**Homo sapiens Protein preY, mitochondrial (PYURF)**

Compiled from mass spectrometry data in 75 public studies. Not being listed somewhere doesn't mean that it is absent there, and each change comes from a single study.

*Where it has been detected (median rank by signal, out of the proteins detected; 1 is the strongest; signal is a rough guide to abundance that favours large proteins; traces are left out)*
  soleus muscle — no. 1000 of 5800 (1 study)
  jejunal enterocytes — no. 1300 of 6200 (1 study)
  skeletal muscle fibers — no. 1300 of 3200 (1 study)
  A2780 cells — no. 1100 of 2200 (1 study)
  jejunal mucosa — no. 1900 of 6400 (1 study)
  right atrium — no. 1800 of 5300 (1 study)
  RC-K8 cells — no. 2300 of 7800 (1 study)
  heart — no. 1600 of 3200 (2 studies, 1000 to 2300)
  frontal cortex — no. 1700 of 3300 (1 study)
  muscle-tendon tissue — no. 1600 of 3000 (1 study)
  left atrium — no. 2200 of 5300 (1 study)
  iPSC-derived macrophages — no. 2800 of 9100 (1 study)
  iPSC-derived cardiomyocytes — no. 2400 of 6100 (2 studies, 2100 to 2600)
  adrenal medulla — no. 1500 of 2400 (1 study)
  T-ALL cells — no. 2700 of 7500 (1 study)
  synovial fibroblasts — no. 1500 of 2200 (1 study)
  liver — no. 2600 of 6300 (2 studies, 2400 to 2800)
  myocardium — no. 2600 of 6000 (1 study)
  hepatocytes — no. 2300 of 4500 (1 study)
  occipital artery — no. 2300 of 4200 (1 study)
  left ventricle — no. 2500 of 5000 (3 studies, 1600 to 3300)
  skeletal muscle — no. 1900 of 2700 (1 study)
  heart left ventricle — no. 2700 of 5500 (3 studies, 1400 to 2900)
  colon mucosa — no. 2000 of 3000 (1 study)
  leukemic stem/progenitor cells — no. 3500 of 7800 (1 study)
  THP-1 cells — no. 3400 of 7100 (1 study)
  colorectal cancer organoids — no. 3300 of 6400 (1 study)
  mobilized peripheral blood CD34+ cells — no. 3900 of 8300 (1 study)
  HEK293T cells — no. 3600 of 6700 (4 studies, 3000 to 4700)
  jejunal enteroids — no. 3700 of 6700 (1 study)
  MIA PaCa-2 cells — no. 4000 of 7300 (2 studies, 3700 to 4200)
  HepG2 cells — no. 3900 of 6600 (2 studies, 2700 to 5100)
  A549 cells — no. 4100 of 7400 (3 studies, 1800 to 5000)
  CD34+ hematopoietic stem/progenitor cells — no. 4000 of 7000 (1 study)
  GSC456 glioblastoma stem cells — no. 4000 of 7000 (1 study)
  SW1463 cells — no. 4500 of 8600 (1 study)
  AMO-1 cells — no. 3600 of 5300 (1 study)
  HMC3 cells — no. 4500 of 8200 (1 study)
  medulloblastoma — no. 4300 of 7200 (1 study)
  KYSE-270 cells — no. 4700 of 8300 (1 study)
  MM.1S cells — no. 4500 of 7600 (2 studies, 3800 to 5300)
  HFFF-TERT fibroblasts — no. 4500 of 7000 (1 study)
  PEO1 cells — no. 4300 of 6300 (1 study)
  hESC-derived organoids — no. 4700 of 7200 (1 study)
  HT-1080 cells — no. 5300 of 8900 (1 study)
  SH-SY5Y cells — no. 5000 of 7900 (2 studies, 4000 to 6100)
  SU.86.86 cells — no. 5100 of 7900 (1 study)
  HFFF-TERT fibroblasts (Homo sapiens with Vaccinia virus) — no. 4900 of 7200 (1 study)
  ovarian tumor — no. 5400 of 8900 (1 study)
  BT-20 cells — no. 5300 of 8100 (1 study)
  colorectal tumor — no. 6000 of 10000 (1 study)
  prefrontal cortex — no. 5700 of 8500 (1 study)
  A549 cells (Homo sapiens with Influenza A virus) — no. 5800 of 8600 (1 study)
  T-REx-293 cells — no. 6000 of 8900 (1 study)

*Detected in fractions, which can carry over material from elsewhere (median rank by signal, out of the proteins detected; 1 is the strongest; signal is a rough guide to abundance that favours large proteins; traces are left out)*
  K562 cells, mitochondria — no. 550 of 3100 (1 study)

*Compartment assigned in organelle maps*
  mitochondrion — NCI-H1975 cells, NCI-H2009 cells, MRC-5 cells, fibroblasts

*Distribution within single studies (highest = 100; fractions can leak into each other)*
  SK-BR-3 cells 100, HCC1937 cells 88, LCC2 cells 83, HCC70 cells 82, down to BT-549 cells 56
  Kasumi-10 cells 100, HAL-01 cells 99, COG-LL-355h cells 89, MHH-CALL-4 cells 84, down to Jurkat cells 41

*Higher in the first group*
  day 60 vs day 5 of maturation, wild type, in human iPSC-derived cardiomyocytes: 5.1× (n=3)
  day 60 vs day 5 of maturation, cTnC D65A mutant, in human iPSC-derived cardiomyocytes: 4.2× (n=3)
  day 17 of differentiation vs day 0 iPSCs, in human Ff-I01 iPSCs differentiated into hepatocyte-like cells in 2D culture: 2.3× (n=2)
  differentiation day 3 (72 h) vs proliferating myoblasts (day -1), in immortalized human KM155C25 skeletal muscle satellite cells: 1.4× (n=3)
  differentiation day 4 (96 h) vs proliferating myoblasts (day -1), in immortalized human KM155C25 skeletal muscle satellite cells: 1.4× (n=3)
  E14 (1 µM, 18 h) vs DMSO, in human MM.1S multiple myeloma cells: 1.8× (n=4)
  day 59 duct-like organoids vs day 13 pancreatic progenitors, in pancreatic cells differentiated in vitro from human embryonic stem cell line HUES8: 2.5× (n=3)

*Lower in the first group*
  gefitinib-resistant HCC827/GR vs parental HCC827, in human HCC827 lung adenocarcinoma cells: 1.5× (n=3)
  DMAC1 knockout vs wild type, in human HEK293T cells: 1.6× (n=3)
  NDUFAF4 knockout vs wild type, in human HEK293T cells: 1.5× (n=3)
  NDUFB10 knockout vs wild type, in human HEK293T cells: 2.7× (n=3)
  MG132 vs DMSO in complete medium, in human HEK293T cells: 1.6× (n=4)
  MG132 vs DMSO in cysteine-free medium, in human HEK293T cells: 2.5× (n=4)
  MLN4924 vs DMSO in cysteine-free medium, in human HEK293T cells: 1.9× (n=4)
  elesclomol with CuCl2 vs vehicle (DMSO), in human HT-1080 fibrosarcoma cells: 1.4× (n=3)
  long-term estrogen-deprived (LTED) vs parental, both serum-starved and unstimulated, in human MCF7 breast cancer cells: 1.7× (n=3)

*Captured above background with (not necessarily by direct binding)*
  NDUFAF5-HA pull-down vs mock, in anti-HA pull-downs from cultured human cells: quantified only in NDUFAF5-HA (n=5)
  NDUFAB1-FLAG pull-down vs wild-type control pull-down, in anti-FLAG pull-downs from human HEK293T cells: quantified only in NDUFAB1-FLAG (n=3)

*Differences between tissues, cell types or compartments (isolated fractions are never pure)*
  membrane/organelle fraction vs cytosol, resting cells, in Homo sapiens CD4+ T cells: 21× higher (n=3)